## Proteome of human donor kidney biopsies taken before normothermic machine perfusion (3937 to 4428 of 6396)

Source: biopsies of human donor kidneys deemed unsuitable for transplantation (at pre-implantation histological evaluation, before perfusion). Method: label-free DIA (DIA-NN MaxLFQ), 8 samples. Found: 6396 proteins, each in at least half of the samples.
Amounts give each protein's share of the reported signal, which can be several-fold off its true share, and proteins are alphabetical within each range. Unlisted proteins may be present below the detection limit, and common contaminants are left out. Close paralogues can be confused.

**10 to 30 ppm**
symbol	protein_id	protein
AACS	Q86V21	Acetoacetyl-CoA synthetase
AATF	Q9NY61	Protein AATF
ABCD1	P33897	ATP-binding cassette sub-family D member 1
ABHD12	Q8N2K0	Lysophosphatidylserine lipase ABHD12
ABI2	Q9NYB9	Abl interactor 2
ABR	Q12979	Active breakpoint cluster region-related protein
ACACB	O00763	Acetyl-CoA carboxylase 2
ACOT2	P49753	Acyl-coenzyme A thioesterase 2, mitochondrial
ACP3	P15309	Prostatic acid phosphatase
ACVR1	Q04771	Activin receptor type-1
ADA	P00813	Adenosine deaminase
ADAM17	P78536	Disintegrin and metalloproteinase domain-containing protein 17
ADAMTS1	Q9UHI8	A disintegrin and metalloproteinase with thrombospondin motifs 1
ADGRE5	P48960	Adhesion G protein-coupled receptor E5
ADGRF1	Q5T601	Adhesion G-protein coupled receptor F1
ADGRL2	O95490	Adhesion G protein-coupled receptor L2
ADNP	Q9H2P0	Activity-dependent neuroprotector homeobox protein
ADO	Q96SZ5	2-aminoethanethiol dioxygenase
ADPGK	Q9BRR6	ADP-dependent glucokinase
ADRM1	Q16186	Proteasomal ubiquitin receptor ADRM1
AFG1L	Q8WV93	AFG1-like ATPase
AGAP1	Q9UPQ3	Arf-GAP with GTPase, ANK repeat and PH domain-containing protein 1
AGAP3	Q96P47	Arf-GAP with GTPase, ANK repeat and PH domain-containing protein 3
AIDA	Q96BJ3	Axin interactor, dorsalization-associated protein
AIF1	P55008	Allograft inflammatory factor 1
AIG1	Q9NVV5	Androgen-induced gene 1 protein
ALDH1A3	P47895	Retinaldehyde dehydrogenase 3
AMDHD2	Q9Y303	N-acetylglucosamine-6-phosphate deacetylase
AMFR	Q9UKV5	E3 ubiquitin-protein ligase AMFR
ANGPTL3	Q9Y5C1	Angiopoietin-related protein 3
ANTXR2	P58335	Anthrax toxin receptor 2
AP4E1	Q9UPM8	AP-4 complex subunit epsilon-1
APBB1IP	Q7Z5R6	Amyloid beta A4 precursor protein-binding family B member 1-interacting protein
ARFGEF2	Q9Y6D5	Brefeldin A-inhibited guanine nucleotide-exchange protein 2
ARFIP2	P53365	Arfaptin-2
ARHGAP32	A7KAX9	Rho GTPase-activating protein 32
ARHGAP42	A6NI28	Rho GTPase-activating protein 42
ARHGAP8	P85298	Rho GTPase-activating protein 8
ARHGEF11	O15085	Rho guanine nucleotide exchange factor 11
ASAP1	Q9ULH1	Arf-GAP with SH3 domain, ANK repeat and PH domain-containing protein 1
ASCC3	Q8N3C0	Activating signal cointegrator 1 complex subunit 3
ASDURF	L0R819	ASNSD1 upstream open reading frame protein
ASH2L	Q9UBL3	Set1/Ash2 histone methyltransferase complex subunit ASH2
ASMTL	O95671	Probable bifunctional dTTP/UTP pyrophosphatase/methyltransferase protein
ATP9B	O43861	Probable phospholipid-transporting ATPase IIB
ATXN10	Q9UBB4	Ataxin-10
B4GALT4	O60513	Beta-1,4-galactosyltransferase 4
B4GAT1	O43505	Beta-1,4-glucuronyltransferase 1
BBS2	Q9BXC9	BBSome complex member BBS2
BCAP29	Q9UHQ4	B-cell receptor-associated protein 29
BLTP3B	A0JNW5	Bridge-like lipid transfer protein family member 3B
BRD8	Q9H0E9	Bromodomain-containing protein 8
BRIX1	Q8TDN6	Ribosome biogenesis protein BRX1 homolog
BTD	P43251	Biotinidase
BTN2A1	Q7KYR7	Butyrophilin subfamily 2 member A1
C11orf68	Q9H3H3	UPF0696 protein C11orf68
C2	P06681	Complement C2
C8G	P07360	Complement component C8 gamma chain
CALCOCO2	Q13137	Calcium-binding and coiled-coil domain-containing protein 2
CALCRL	Q16602	Calcitonin gene-related peptide type 1 receptor
CALML4	Q96GE6	Calmodulin-like protein 4
CAMK2A	Q9UQM7	Calcium/calmodulin-dependent protein kinase type II subunit alpha
CAMK2G	Q13555	Calcium/calmodulin-dependent protein kinase type II subunit gamma
CASP1	P29466	Caspase-1
CC2D1B	Q5T0F9	Coiled-coil and C2 domain-containing protein 1B
CCDC102A	Q96A19	Coiled-coil domain-containing protein 102A
CCDC124	Q96CT7	Coiled-coil domain-containing protein 124
CCDC88B	A6NC98	Coiled-coil domain-containing protein 88B
CCDC91	Q7Z6B0	Coiled-coil domain-containing protein 91
CD3E	P07766	T-cell surface glycoprotein CD3 epsilon chain
CD5L	O43866	CD5 antigen-like
CD74	P04233	HLA class II histocompatibility antigen gamma chain
CD82	P27701	CD82 antigen
CDC40	O60508	Pre-mRNA-processing factor 17
CDC73	Q6P1J9	Parafibromin
CDK2	P24941	Cyclin-dependent kinase 2
CDKAL1	Q5VV42	Threonylcarbamoyladenosine tRNA methylthiotransferase
CEP135	Q66GS9	Centrosomal protein of 135 kDa
CHCHD4	Q8N4Q1	Mitochondrial intermembrane space import and assembly protein 40
CHMP3	Q9Y3E7	Charged multivesicular body protein 3
CLCN3	P51790	H(+)/Cl(-) exchange transporter 3
CLEC11A	Q9Y240	C-type lectin domain family 11 member A
CMTR2	Q8IYT2	Cap-specific mRNA (nucleoside-2'-O-)-methyltransferase 2
CNNM2	Q9H8M5	Metal transporter CNNM2
CNOT7	Q9UIV1	CCR4-NOT transcription complex subunit 7
COA1	Q9GZY4	Cytochrome c oxidase assembly factor 1 homolog
COA7	Q96BR5	Cytochrome c oxidase assembly factor 7
COCH	O43405	Cochlin
COG2	Q14746	Conserved oligomeric Golgi complex subunit 2
COG3	Q96JB2	Conserved oligomeric Golgi complex subunit 3
COMMD8	Q9NX08	COMM domain-containing protein 8
COPS5	Q92905	COP9 signalosome complex subunit 5
CPB2	Q96IY4	Carboxypeptidase B2
CPEB4	Q17RY0	Cytoplasmic polyadenylation element-binding protein 4
CPNE2	Q96FN4	Copine-2
CRBN	Q96SW2	Protein cereblon
CRNKL1	Q9BZJ0	Crooked neck-like protein 1
CRP	P02741	C-reactive protein
CSNK2B	P67870	Casein kinase II subunit beta
CSTF2T	Q9H0L4	Cleavage stimulation factor subunit 2 tau variant
CTBP2	P56545	C-terminal-binding protein 2
CUX1	Q13948	Protein CASP
CXADR	P78310	Coxsackievirus and adenovirus receptor
CYP4F3	Q08477	Cytochrome P450 4F3
DCTD	P32321	Deoxycytidylate deaminase
DDB2	Q92466	DNA damage-binding protein 2
DDI2	Q5TDH0	Protein DDI1 homolog 2
DDR1	Q08345	Epithelial discoidin domain-containing receptor 1
DDX27	Q96GQ7	Probable ATP-dependent RNA helicase DDX27
DDX47	Q9H0S4	Probable ATP-dependent RNA helicase DDX47
DDX50	Q9BQ39	ATP-dependent RNA helicase DDX50
DENND2B	P78524	DENN domain-containing protein 2B
DENND4A	Q7Z401	C-myc promoter-binding protein
DENND4C	Q5VZ89	DENN domain-containing protein 4C
DHX38	Q92620	Pre-mRNA-splicing factor ATP-dependent RNA helicase PRP16
DHX57	Q6P158	Putative ATP-dependent RNA helicase DHX57
DICER1	Q9UPY3	Endoribonuclease Dicer
DIS3	Q9Y2L1	Exosome complex exonuclease RRP44
DLGAP4	Q9Y2H0	Disks large-associated protein 4
DMAP1	Q9NPF5	DNA methyltransferase 1-associated protein 1
DNAJB12	Q9NXW2	DnaJ homolog subfamily B member 12
DNAJB2	P25686	DnaJ homolog subfamily B member 2
DOCK11	Q5JSL3	Dedicator of cytokinesis protein 11
DPP9	Q86TI2	Dipeptidyl peptidase 9
DYRK1A	Q13627	Dual specificity tyrosine-phosphorylation-regulated kinase 1A
ECE1	P42892	Endothelin-converting enzyme 1
EGLN1	Q9GZT9	Egl nine homolog 1
EIF4E2	O60573	Eukaryotic translation initiation factor 4E type 2
ELOB	Q15370	Elongin-B
EMC3	Q9P0I2	ER membrane protein complex subunit 3
ENAH	Q8N8S7	Protein enabled homolog
ENO2	P09104	Gamma-enolase
ENPP3	O14638	Ectonucleotide pyrophosphatase/phosphodiesterase family member 3
EPM2A	O95278	Laforin
EPN2	O95208	Epsin-2
EPS8	Q12929	Epidermal growth factor receptor kinase substrate 8
ERBB2	P04626	Receptor tyrosine-protein kinase erbB-2
ESAM	Q96AP7	Endothelial cell-selective adhesion molecule
EVI5L	Q96CN4	EVI5-like protein
FAM120C	Q9NX05	Constitutive coactivator of PPAR-gamma-like protein 2
FAM20A	Q96MK3	Pseudokinase FAM20A
FAM20C	Q8IXL6	Extracellular serine/threonine protein kinase FAM20C
FAM210A	Q96ND0	Protein FAM210A
FAP	Q12884	Prolyl endopeptidase FAP
FBXL15	Q9H469	F-box/LRR-repeat protein 15
FERRY3	Q9NQ89	Ferry endosomal RAB5 effector complex subunit 3
FHOD1	Q9Y613	FH1/FH2 domain-containing protein 1
FKBP10	Q96AY3	Peptidyl-prolyl cis-trans isomerase FKBP10
FLT1	P17948	Vascular endothelial growth factor receptor 1
FMNL1	O95466	Formin-like protein 1
FNTA	P49354	Protein farnesyltransferase/geranylgeranyltransferase type-1 subunit alpha
FRMD8	Q9BZ67	FERM domain-containing protein 8
GAL3ST1	Q99999	Galactosylceramide sulfotransferase
GALNT16	Q8N428	Polypeptide N-acetylgalactosaminyltransferase 16
GCSH	P23434	Glycine cleavage system H protein, mitochondrial
GDAP2	Q9NXN4	Ganglioside-induced differentiation-associated protein 2
GDE1	Q9NZC3	Glycerophosphodiester phosphodiesterase 1
GDPD3	Q7L5L3	Lysophospholipase D GDPD3
GEMIN4	P57678	Gem-associated protein 4
GIMAP5	Q96F15	GTPase IMAP family member 5
GKN1	Q9NS71	Gastrokine-1
GLB1L	Q6UWU2	Beta-galactosidase-1-like protein
GLB1L2	Q8IW92	Beta-galactosidase-1-like protein 2
GLE1	Q53GS7	mRNA export factor GLE1
GLOD5	A6NK44	Glyoxalase domain-containing protein 5
GMEB2	Q9UKD1	Glucocorticoid modulatory element-binding protein 2
GNL3	Q9BVP2	Guanine nucleotide-binding protein-like 3
GOLGA1	Q92805	Golgin subfamily A member 1
GPR137B	O60478	Integral membrane protein GPR137B
GTF2B	Q00403	Transcription initiation factor IIB
GTF3C4	Q9UKN8	General transcription factor 3C polypeptide 4
GTPBP10	A4D1E9	GTP-binding protein 10
GUCY1A2	P33402	Guanylate cyclase soluble subunit alpha-2
H2AZ1	P0C0S5	Histone H2A.Z
HABP4	Q5JVS0	Intracellular hyaluronan-binding protein 4
HGSNAT	Q68CP4	Heparan-alpha-glucosaminide N-acetyltransferase
HINT2	Q9BX68	Adenosine 5'-monophosphoramidase HINT2
HMGCS1	Q01581	Hydroxymethylglutaryl-CoA synthase, cytoplasmic
HPGDS	O60760	Hematopoietic prostaglandin D synthase
HSCB	Q8IWL3	Iron-sulfur cluster co-chaperone protein HscB
HSPA13	P48723	Heat shock 70 kDa protein 13
HSPA1L	P34931	Heat shock 70 kDa protein 1-like
IDNK	Q5T6J7	Probable gluconokinase
IFIT2	P09913	Interferon-induced protein with tetratricopeptide repeats 2
IKBKB	O14920	Inhibitor of nuclear factor kappa-B kinase subunit beta
IL16	Q14005	Pro-interleukin-16
IMPACT	Q9P2X3	Protein IMPACT
INMT	O95050	Indolethylamine N-methyltransferase
INPP5A	Q14642	Inositol polyphosphate-5-phosphatase A
INPPL1	O15357	Phosphatidylinositol 3,4,5-trisphosphate 5-phosphatase 2
INTS6	Q9UL03	Integrator complex subunit 6
IRGQ	Q8WZA9	Immunity-related GTPase family Q protein
ITM2C	Q9NQX7	Integral membrane protein 2C
JCAD	Q9P266	Junctional cadherin 5-associated protein
KDM5C	P41229	Lysine-specific demethylase 5C
KIAA1191	Q96A73	Putative monooxygenase p33MONOX
KIDINS220	Q9ULH0	Kinase D-interacting substrate of 220 kDa
KIF12	Q96FN5	Kinesin-like protein KIF12
KIF13A	Q9H1H9	Kinesin-like protein KIF13A
KIF16B	Q96L93	Kinesin-like protein KIF16B
KIF2A	O00139	Kinesin-like protein KIF2A
KIFAP3	Q92845	Kinesin-associated protein 3
KIFC3	Q9BVG8	Kinesin-like protein KIFC3
KL	Q9UEF7	Klotho
KLC2	Q9H0B6	Kinesin light chain 2
KLHL14	Q9P2G3	Kelch-like protein 14
KLHL22	Q53GT1	Kelch-like protein 22
KPNA1	P52294	Importin subunit alpha-5
KYAT1	Q16773	Kynurenine--oxoglutarate transaminase 1
LDB3	O75112	LIM domain-binding protein 3
LLGL1	Q15334	Lethal(2) giant larvae protein homolog 1
LMF1	Q96S06	Lipase maturation factor 1
LONP2	Q86WA8	Lon protease homolog 2, peroxisomal
LPAR1	Q92633	Lysophosphatidic acid receptor 1
LRRC41	Q15345	Leucine-rich repeat-containing protein 41
LRRC57	Q8N9N7	Leucine-rich repeat-containing protein 57
LSR	Q86X29	Lipolysis-stimulated lipoprotein receptor
LTBP1	Q14766	Latent-transforming growth factor beta-binding protein 1
LTV1	Q96GA3	Protein LTV1 homolog
MACC1	Q6ZN28	Metastasis-associated in colon cancer protein 1
MAD1L1	Q9Y6D9	Mitotic spindle assembly checkpoint protein MAD1
MAEA	Q7L5Y9	E3 ubiquitin-protein transferase MAEA
MAN1C1	Q9NR34	Mannosyl-oligosaccharide 1,2-alpha-mannosidase IC
MAP3K2	Q9Y2U5	Mitogen-activated protein kinase kinase kinase 2
MAP3K5	Q99683	Mitogen-activated protein kinase kinase kinase 5
MAP3K6	O95382	Mitogen-activated protein kinase kinase kinase 6
MAPK12	P53778	Mitogen-activated protein kinase 12
MAPK13	O15264	Mitogen-activated protein kinase 13
MBD2	Q9UBB5	Methyl-CpG-binding domain protein 2
MED16	Q9Y2X0	Mediator of RNA polymerase II transcription subunit 16
MFAP1	P55081	Microfibrillar-associated protein 1
MICAL3	Q7RTP6	[F-actin]-monooxygenase MICAL3
MINDY3	Q9H8M7	Ubiquitin carboxyl-terminal hydrolase MINDY-3
MLF2	Q15773	Myeloid leukemia factor 2
MMP2	P08253	72 kDa type IV collagenase
MORC3	Q14149	MORC family CW-type zinc finger protein 3
MPZL1	O95297	Myelin protein zero-like protein 1
MRAS	O14807	Ras-related protein M-Ras
MRGPRF	Q96AM1	Mas-related G-protein coupled receptor member F
MRPL3	P09001	Large ribosomal subunit protein uL3m
MRPL53	Q96EL3	Large ribosomal subunit protein mL53
MRPS31	Q92665	Small ribosomal subunit protein mS31
MRPS34	P82930	Small ribosomal subunit protein mS34
MRRF	Q96E11	Ribosome-recycling factor, mitochondrial
MTHFD1L	Q6UB35	Monofunctional C1-tetrahydrofolate synthase, mitochondrial
MTMR14	Q8NCE2	Phosphatidylinositol-3,5-bisphosphate 3-phosphatase MTMR14
MYBBP1A	Q9BQG0	Myb-binding protein 1A
MYD88	Q99836	Myeloid differentiation primary response protein MyD88
MYL6B	P14649	Myosin light chain 6B
MYO7A	Q13402	Unconventional myosin-VIIa
MYO9A	B2RTY4	Unconventional myosin-IXa
NAA35	Q5VZE5	N-alpha-acetyltransferase 35, NatC auxiliary subunit
NBEAL2	Q6ZNJ1	Neurobeachin-like protein 2
NCALD	P61601	Neurocalcin-delta
NCAM1	P13591	Neural cell adhesion molecule 1
NCF2	P19878	Neutrophil cytosol factor 2
NCSTN	Q92542	Nicastrin
NELFB	Q8WX92	Negative elongation factor B
NELFCD	Q8IXH7	Negative elongation factor C/D
NELFE	P18615	Negative elongation factor E
NFKB1	P19838	Nuclear factor NF-kappa-B p105 subunit
NFKBIB	Q15653	NF-kappa-B inhibitor beta
NHLRC3	Q5JS37	NHL repeat-containing protein 3
NHS	Q6T4R5	Actin remodeling regulator NHS
NIFK	Q9BYG3	MKI67 FHA domain-interacting nucleolar phosphoprotein
NIPSNAP2	O75323	Protein NipSnap homolog 2
NMD3	Q96D46	60S ribosomal export protein NMD3
NOB1	Q9ULX3	RNA-binding protein NOB1
NOL9	Q5SY16	Polynucleotide 5'-hydroxyl-kinase NOL9
NOS3	P29474	Nitric oxide synthase 3
NOSIP	Q9Y314	Nitric oxide synthase-interacting protein
NRBP1	Q9UHY1	Nuclear receptor-binding protein
NRDC	O43847	Nardilysin
NRM	Q8IXM6	Nurim
NT5DC2	Q9H857	5'-nucleotidase domain-containing protein 2
NUDT6	P53370	Nucleoside diphosphate-linked moiety X motif 6
NUFIP2	Q7Z417	FMR1-interacting protein NUFIP2
NUP35	Q8NFH5	Nucleoporin NUP35
OAF	Q86UD1	Out at first protein homolog
OAS2	P29728	2'-5'-oligoadenylate synthase 2
OAS3	Q9Y6K5	2'-5'-oligoadenylate synthase 3
OLFM4	Q6UX06	Olfactomedin-4
P2RX4	Q99571	P2X purinoceptor 4
P3H1	Q32P28	Prolyl 3-hydroxylase 1
PARD3B	Q8TEW8	Partitioning defective 3 homolog B
PBRM1	Q86U86	Protein polybromo-1
PBX1	P40424	Pre-B-cell leukemia transcription factor 1
PCTP	Q9UKL6	Phosphatidylcholine transfer protein
PDCD4	Q53EL6	Programmed cell death protein 4
PDE2A	O00408	cGMP-dependent 3',5'-cyclic phosphodiesterase
PDE3A	Q14432	cGMP-inhibited 3',5'-cyclic phosphodiesterase 3A
PDSS2	Q86YH6	All trans-polyprenyl-diphosphate synthase PDSS2
PDXP	Q96GD0	Chronophin
PDZD8	Q8NEN9	PDZ domain-containing protein 8
PES1	O00541	Pescadillo homolog
PEX11G	Q96HA9	Peroxisomal membrane protein 11C
PEX12	O00623	Peroxisome assembly protein 12
PEX5	P50542	Peroxisomal targeting signal 1 receptor
PGS1	Q32NB8	CDP-diacylglycerol--glycerol-3-phosphate 3-phosphatidyltransferase, mitochondrial
PHIP	Q8WWQ0	PH-interacting protein
PHRF1	Q9P1Y6	PHD and RING finger domain-containing protein 1
PHYHIPL	Q96FC7	Phytanoyl-CoA hydroxylase-interacting protein-like
PIH1D1	Q9NWS0	PIH1 domain-containing protein 1
PIK3R4	Q99570	Phosphoinositide 3-kinase regulatory subunit 4
PIN4	Q9Y237	Peptidyl-prolyl cis-trans isomerase NIMA-interacting 4
PIP4K2B	P78356	Phosphatidylinositol 5-phosphate 4-kinase type-2 beta
PISD	Q9UG56	Phosphatidylserine decarboxylase proenzyme, mitochondrial
PLA2R1	Q13018	Secretory phospholipase A2 receptor
PLBD1	Q6P4A8	Phospholipase B-like 1
PLCB1	Q9NQ66	1-phosphatidylinositol 4,5-bisphosphate phosphodiesterase beta-1
PLD2	O14939	Phospholipase D2
PLEKHF2	Q9H8W4	Pleckstrin homology domain-containing family F member 2
PM20D2	Q8IYS1	Xaa-Arg dipeptidase
PMPCB	O75439	Mitochondrial-processing peptidase subunit beta
PNKD	Q8N490	Probable thioesterase PNKD
PNN	Q9H307	Pinin
POLG2	Q9UHN1	DNA polymerase subunit gamma-2
POLR2H	P52434	DNA-directed RNA polymerases I, II, and III subunit RPABC3
PPIF	P30405	Peptidyl-prolyl cis-trans isomerase F, mitochondrial
PPM1H	Q9ULR3	Protein phosphatase 1H
PPP1R12C	Q9BZL4	Protein phosphatase 1 regulatory subunit 12C
PPP1R13L	Q8WUF5	RelA-associated inhibitor
PPP4R2	Q9NY27	Serine/threonine-protein phosphatase 4 regulatory subunit 2
PRKACB	P22694	cAMP-dependent protein kinase catalytic subunit beta
PRKAR2B	P31323	cAMP-dependent protein kinase type II-beta regulatory subunit
PRMT7	Q9NVM4	Protein arginine N-methyltransferase 7
PROM2	Q8N271	Prominin-2
PRORP	O15091	Mitochondrial ribonuclease P catalytic subunit
PRPF4	O43172	U4/U6 small nuclear ribonucleoprotein Prp4
PRRC2A	P48634	Protein PRRC2A
PRRC2C	Q9Y520	Protein PRRC2C
PRTN3	P24158	Myeloblastin
PRUNE2	Q8WUY3	Protein prune homolog 2
PRX	Q9BXM0	Periaxin
PTAR1	Q7Z6K3	Protein prenyltransferase alpha subunit repeat-containing protein 1
PTGS1	P23219	Prostaglandin G/H synthase 1
PTPMT1	Q8WUK0	Phosphatidylglycerophosphatase and protein-tyrosine phosphatase 1
PTPN13	Q12923	Tyrosine-protein phosphatase non-receptor type 13
PTPRS	Q13332	Receptor-type tyrosine-protein phosphatase S
PUM2	Q8TB72	Pumilio homolog 2
PUSL1	Q8N0Z8	tRNA pseudouridine synthase-like 1
PXK	Q7Z7A4	PX domain-containing protein kinase-like protein
PXN	P49023	Paxillin
QKI	Q96PU8	KH domain-containing RNA-binding protein QKI
RAB20	Q9NX57	Ras-related protein Rab-20
RAB23	Q9ULC3	Ras-related protein Rab-23
RAB3A	P20336	Ras-related protein Rab-3A
RABGEF1	Q9UJ41	Rab5 GDP/GTP exchange factor
RALGAPA2	Q2PPJ7	Ral GTPase-activating protein subunit alpha-2
RANBP10	Q6VN20	Ran-binding protein 10
RAPGEF6	Q8TEU7	Rap guanine nucleotide exchange factor 6
RAPH1	Q70E73	Ras-associated and pleckstrin homology domains-containing protein 1
RB1CC1	Q8TDY2	RB1-inducible coiled-coil protein 1
RBFOX2	O43251	RNA binding protein fox-1 homolog 2
RBMS1	P29558	RNA-binding motif, single-stranded-interacting protein 1
RBP1	P09455	Retinol-binding protein 1
RCN2	Q14257	Reticulocalbin-2
RETREG2	Q8NC44	Reticulophagy regulator 2
RFTN1	Q14699	Raftlin
RHOB	P62745	Rho-related GTP-binding protein RhoB
RHOG	P84095	Rho-related GTP-binding protein RhoG
RIC8A	Q9NPQ8	Chaperone Ric-8A
RILP	Q96NA2	Rab-interacting lysosomal protein
RNF170	Q96K19	E3 ubiquitin-protein ligase RNF170
RNF2	Q99496	E3 ubiquitin-protein ligase RING2
RNF31	Q96EP0	E3 ubiquitin-protein ligase RNF31
RPRD1A	Q96P16	Regulation of nuclear pre-mRNA domain-containing protein 1A
RPRD2	Q5VT52	Regulation of nuclear pre-mRNA domain-containing protein 2
RPUSD3	Q6P087	Mitochondrial mRNA pseudouridine synthase RPUSD3
RRP1	P56182	Ribosomal RNA processing protein 1 homolog A
RSL24D1	Q9UHA3	Probable ribosome biogenesis protein RLP24
RUSF1	Q96GQ5	RUS family member 1
S100A2	P29034	Protein S100-A2
SBNO1	A3KN83	Protein strawberry notch homolog 1
SCAF11	Q99590	Protein SCAF11
SCARB1	Q8WTV0	Scavenger receptor class B member 1
SDK1	Q7Z5N4	Protein sidekick-1
SEC24B	O95487	Protein transport protein Sec24B
SEPSECS	Q9HD40	O-phosphoseryl-tRNA(Sec) selenium transferase
SERAC1	Q96JX3	Protein SERAC1
SERPINE2	P07093	Glia-derived nexin
SESTD1	Q86VW0	SEC14 domain and spectrin repeat-containing protein 1
SETD7	Q8WTS6	Histone-lysine N-methyltransferase SETD7
SH3PXD2B	A1X283	SH3 and PX domain-containing protein 2B
SH3YL1	Q96HL8	SH3 domain-containing YSC84-like protein 1
SHANK2	Q9UPX8	SH3 and multiple ankyrin repeat domains protein 2
SIK3	Q9Y2K2	Serine/threonine-protein kinase SIK3
SLC16A3	O15427	Monocarboxylate transporter 4
SLC1A1	P43005	Excitatory amino acid transporter 3
SLC20A2	Q08357	Sodium-dependent phosphate transporter 2
SLC22A4	Q9H015	Solute carrier family 22 member 4
SLC25A19	Q9HC21	Mitochondrial thiamine pyrophosphate carrier
SLC25A40	Q8TBP6	Mitochondrial glutathione transporter SLC25A40
SLC2A5	P22732	Solute carrier family 2, facilitated glucose transporter member 5
SLC33A1	O00400	Acetyl-coenzyme A transporter 1
SLC34A1	Q06495	Sodium-dependent phosphate transport protein 2A
SLC35F6	Q8N357	Solute carrier family 35 member F6
SLC6A13	Q9NSD5	Sodium- and chloride-dependent GABA transporter 2
SLIT3	O75094	Slit homolog 3 protein
SLTM	Q9NWH9	SAFB-like transcription modulator
SMAP2	Q8WU79	Stromal membrane-associated protein 2
SMARCD1	Q96GM5	SWI/SNF-related matrix-associated actin-dependent regulator of chromatin subfamily D member 1
SMN1	Q16637	Survival motor neuron protein
SMTN	P53814	Smoothelin
SNRPC	P09234	U1 small nuclear ribonucleoprotein C
SNTA1	Q13424	Alpha-1-syntrophin
SNX15	Q9NRS6	Sorting nexin-15
SOWAHC	Q53LP3	Ankyrin repeat domain-containing protein SOWAHC
SP100	P23497	Nuclear autoantigen Sp-100
SREK1	Q8WXA9	Splicing regulatory glutamine/lysine-rich protein 1
SRPX	P78539	Sushi repeat-containing protein SRPX
ST3GAL4	Q11206	CMP-N-acetylneuraminate-beta-galactosamide-alpha-2,3-sialyltransferase 4
STAG2	Q8N3U4	Cohesin subunit SA-2
STAP2	Q9UGK3	Signal-transducing adaptor protein 2
STEAP2	Q8NFT2	Metalloreductase STEAP2
STK11IP	Q8N1F8	Serine/threonine-protein kinase 11-interacting protein
STK38L	Q9Y2H1	Serine/threonine-protein kinase 38-like
STRIP1	Q5VSL9	Striatin-interacting protein 1
STX10	O60499	Syntaxin-10
SUDS3	Q9H7L9	Sin3 histone deacetylase corepressor complex component SDS3
SVEP1	Q4LDE5	Sushi, von Willebrand factor type A, EGF and pentraxin domain-containing protein 1
SYNJ1	O43426	Synaptojanin-1
TAPT1	Q6NXT6	Transmembrane anterior posterior transformation protein 1 homolog
TARBP1	Q13395	tRNA (guanosine(18)-2'-O)-methyltransferase TARBP1
TARS3	A2RTX5	Threonine--tRNA ligase 2, cytoplasmic
TAX1BP1	Q86VP1	Tax1-binding protein 1
TBC1D1	Q86TI0	TBC1 domain family member 1
TBC1D10A	Q9BXI6	TBC1 domain family member 10A
TBC1D5	Q92609	TBC1 domain family member 5
TBC1D8B	Q0IIM8	TBC1 domain family member 8B
TCEA3	O75764	Transcription elongation factor A protein 3
TCOF1	Q13428	Treacle protein
TCP11L1	Q9NUJ3	T-complex protein 11-like protein 1
TEX10	Q9NXF1	Testis-expressed protein 10
TEX2	Q8IWB9	Testis-expressed protein 2
THADA	Q6YHU6	tRNA (32-2'-O)-methyltransferase regulator THADA
THEM4	Q5T1C6	Acyl-coenzyme A thioesterase THEM4
THOC1	Q96FV9	THO complex subunit 1
THOC3	Q96J01	THO complex subunit 3
THOC7	Q6I9Y2	THO complex subunit 7
TIMP1	P01033	Metalloproteinase inhibitor 1
TMEM177	Q53S58	Transmembrane protein 177
TMEM222	Q9H0R3	Transmembrane protein 222
TMEM30A	Q9NV96	Cell cycle control protein 50A
TMEM68	Q96MH6	DGAT1/2-independent enzyme synthesizing storage lipids
TOLLIP	Q9H0E2	Toll-interacting protein
TOMM22	Q9NS69	Mitochondrial import receptor subunit TOM22 homolog
TOMM40L	Q969M1	Mitochondrial import receptor subunit TOM40B
TOR3A	Q9H497	Torsin-3A
TOR4A	Q9NXH8	Torsin-4A
TP53RK	Q96S44	EKC/KEOPS complex subunit TP53RK
TRIM14	Q14142	Tripartite motif-containing protein 14
TRIM22	Q8IYM9	E3 ubiquitin-protein ligase TRIM22
TRIM6	Q9C030	Tripartite motif-containing protein 6
TSC22D1	Q15714	TSC22 domain family protein 1
TSR2	Q969E8	Pre-rRNA-processing protein TSR2 homolog
TTC39A	Q5SRH9	Tetratricopeptide repeat protein 39A
TXNDC9	O14530	Thioredoxin domain-containing protein 9
UEVLD	Q8IX04	Ubiquitin-conjugating enzyme E2 variant 3
UGCG	Q16739	Ceramide glucosyltransferase
UGT8	Q16880	2-hydroxyacylsphingosine 1-beta-galactosyltransferase
UPF2	Q9HAU5	Regulator of nonsense transcripts 2
URGCP	Q8TCY9	Up-regulator of cell proliferation
URI1	O94763	Unconventional prefoldin RPB5 interactor 1
USE1	Q9NZ43	Vesicle transport protein USE1
USP11	P51784	Ubiquitin carboxyl-terminal hydrolase 11
USP4	Q13107	Ubiquitin carboxyl-terminal hydrolase 4
USP40	Q9NVE5	Ubiquitin carboxyl-terminal hydrolase 40
USP8	P40818	Ubiquitin carboxyl-terminal hydrolase 8
VAPB	O95292	Vesicle-associated membrane protein-associated protein B/C
VPS13D	Q5THJ4	Intermembrane lipid transfer protein VPS13D
VPS26B	Q4G0F5	Vacuolar protein sorting-associated protein 26B
VPS8	Q8N3P4	Vacuolar protein sorting-associated protein 8 homolog
VSIG4	Q9Y279	V-set and immunoglobulin domain-containing protein 4
WBP11	Q9Y2W2	WW domain-binding protein 11
WDR12	Q9GZL7	Ribosome biogenesis protein WDR12
WDR3	Q9UNX4	WD repeat-containing protein 3
WDR5	P61964	WD repeat-containing protein 5
WDR70	Q9NW82	WD repeat-containing protein 70
WLS	Q5T9L3	Protein wntless homolog
WTAP	Q15007	Pre-mRNA-splicing regulator WTAP
WWOX	Q9NZC7	WW domain-containing oxidoreductase
XPC	Q01831	DNA repair protein complementing XP-C cells
YARS2	Q9Y2Z4	Tyrosine--tRNA ligase, mitochondrial
YIF1B	Q5BJH7	Protein YIF1B
ZC3H4	Q9UPT8	Zinc finger CCCH domain-containing protein 4
ZC3HC1	Q86WB0	Zinc finger C3HC-type protein 1
ZDHHC5	Q9C0B5	Palmitoyltransferase ZDHHC5
ZHX2	Q9Y6X8	Zinc fingers and homeoboxes protein 2
ZNF384	Q8TF68	Zinc finger protein 384
ZNF622	Q969S3	Cytoplasmic 60S subunit biogenesis factor ZNF622
ZNFX1	Q9P2E3	NFX1-type zinc finger-containing protein 1